## PKNOX2, Homeobox protein PKNOX2, Homo sapiens

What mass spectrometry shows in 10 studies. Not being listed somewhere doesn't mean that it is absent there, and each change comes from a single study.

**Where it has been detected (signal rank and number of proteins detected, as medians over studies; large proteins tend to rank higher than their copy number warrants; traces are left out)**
- articular chondrocytes — rank 2200 of 7200 (1 study)
- D283 Med cells — rank 4100 of 9600 (1 study)
- MCF7 cells — rank 4200 of 6600 (1 study)
- iPSC-derived midbrain progenitor cells — rank 4200 of 6700 (1 study)

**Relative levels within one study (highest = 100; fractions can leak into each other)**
- fractions of neural stem cells: nucleus 100, whole 32, cytosol 22

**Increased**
- embryoid bodies differentiated from human H9 embryonic stem cells vs human H9 embryonic stem cells | embryoid body differentiation vs undifferentiated stem cells | 1.6x (n=3)
- H9 human embryonic stem cells differentiating into induced neurons by NGN2 induction | day 4 vs day 0 of neuronal differentiation | 1.5x (n=2)
- H9 human embryonic stem cells differentiating into induced neurons by NGN2 induction | day 6 vs day 0 of neuronal differentiation | 2.1x (n=2)
- H9 human embryonic stem cells differentiating into induced neurons by NGN2 induction | day 8 vs day 0 of neuronal differentiation | 1.9x (n=2)
- H9 human embryonic stem cells differentiating into induced neurons by NGN2 induction | day 10 vs day 0 of neuronal differentiation | 1.8x (n=2)
- H9 human embryonic stem cells differentiating into induced neurons by NGN2 induction | day 12 vs day 0 of neuronal differentiation | 2.1x (n=2)
- human iPSC-derived cells carrying doxycycline-inducible NGN2, cultured feeder-free | day 7 of neuronal induction vs undifferentiated iPSCs | quantified only in Day 7 neurons (n=3)
- human iPSC-derived cells carrying doxycycline-inducible NGN2, cultured feeder-free | day 14 of neuronal induction vs undifferentiated iPSCs | quantified only in Day 14 neurons (n=3)

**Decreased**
- human HEK293T cells | MLN4924 vs DMSO in complete medium | quantified only in DMSO complete (n=4)

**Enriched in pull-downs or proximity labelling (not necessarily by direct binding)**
- anti-GFP pull-downs from human HEK293T cells transiently expressing GFP-fusion proteins | GFP-TRIB3 pull-down vs GFP alone | quantified only in TRIB3 WT (n=3)
- anti-GFP pull-downs from human HEK293T cells transiently expressing GFP-fusion proteins | GFP-TRIB3 C-terminal deletion pull-down vs GFP alone | quantified only in TRIB3 dC (n=3)

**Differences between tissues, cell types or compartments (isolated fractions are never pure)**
- human neural stem cells | nucleus vs whole cell input | 3.1x higher (n=4)
- human neural stem cells | nucleus vs cytosol | 4.1x higher (n=4)